Title: Mus musculus Zbtb38 (Zinc finger and BTB domain-containing protein 38)

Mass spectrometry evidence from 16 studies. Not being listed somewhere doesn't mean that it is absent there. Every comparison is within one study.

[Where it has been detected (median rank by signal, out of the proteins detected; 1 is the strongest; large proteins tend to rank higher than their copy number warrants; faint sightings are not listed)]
MH22a cells	#1800 of 6300 (1 study)
Th17 cells	#2700 of 6000 (1 study)
peritoneal macrophages	#3000 of 6800 (1 study)
mast cells	#3800 of 6600 (1 study)
glomeruli	#5300 of 9700 (1 study)
hepatoma cells	#5200 of 8600 (1 study)
Th2 cells	#4900 of 7200 (2 studies, 4800 to 5000)
blood progenitor cells	#5400 of 8300 (1 study)
brain	#6300 of 9900 (1 study)
embryonic fibroblasts	#6200 of 9000 (1 study)
kidney glomerulus	#6100 of 8800 (1 study)

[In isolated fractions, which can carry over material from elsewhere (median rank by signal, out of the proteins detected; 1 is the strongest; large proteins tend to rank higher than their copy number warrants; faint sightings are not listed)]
embryonic stem cells, chromatin	#2200 of 7900 (1 study)

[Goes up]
primary B cells from mouse lymph nodes, activated in culture; LPS + IL-4 stimulation vs naive: quantified only in LPS + IL-4 (n=3)
primary B cells from mouse lymph nodes, activated in culture; rapamycin vs no rapamycin, both with anti-IgM + anti-CD40 + IL-4: 2.2x (n=3)
primary B cells from mouse lymph nodes; activated vs naive: 14x (n=3)
CD19+ B cells sorted from lymph nodes of adult C57BL/6 mice; LPS and IL-4 (24 h) vs naive: 2.9x (n=3)
B cells purified from lymph nodes of adult C57BL/6 mice; anti-CD40 + IL-4 (40 h) vs naive: 8.9x (n=3)
B cells purified from lymph nodes of adult C57BL/6 mice; anti-IgM + anti-CD40 + IL-4 (40 h) vs naive: 12x (n=3)
B cells purified from lymph nodes of adult C57BL/6 mice; anti-IgM + IL-4 (40 h) vs naive: 12x (n=3)

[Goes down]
cultured primary mouse mast cells; IL-4 and IL-33 vs untreated: 1.5x (n=4)
cultured primary mouse mast cells; IgE, IL-4 and IL-33 vs untreated: 1.8x (n=4)
mouse MH22a hepatoma cells; tirapazamine-resistant subline (kept in 5 µM tirapazamine) vs parental line: 1.4x (n=3)

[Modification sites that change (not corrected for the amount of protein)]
S626 phosphorylation (Q3LR78): mouse Ba/F3 pro-B cells expressing JAK2 V617F; Ybx1 shRNA knockdown vs non-targeting shRNA: 1.9x lower (n=4)
S741 phosphorylation (Q3LR78): mouse 3T3-L1 adipocytes differentiated in culture; chronic insulin vs untreated, both insulin-stimulated: 2x lower (n=4)
S741 phosphorylation (Q3LR78): mouse 3T3-L1 adipocytes differentiated in culture; dexamethasone vs untreated, both insulin-stimulated: 1.6x higher (n=4)
S741 phosphorylation (Q3LR78): mouse Ba/F3 pro-B cells expressing JAK2; JAK2 V617F vs wild-type JAK2, both untreated: 1.9x lower (n=4)
S741 phosphorylation (Q3LR78): mouse Ba/F3 pro-B cells expressing JAK2; EPO vs untreated, wild-type JAK2: 1.7x lower (n=4)
S741 phosphorylation (Q3LR78): mouse Ba/F3 pro-B cells expressing JAK2; ruxolitinib and EPO vs EPO alone, wild-type JAK2: 1.9x higher (n=4)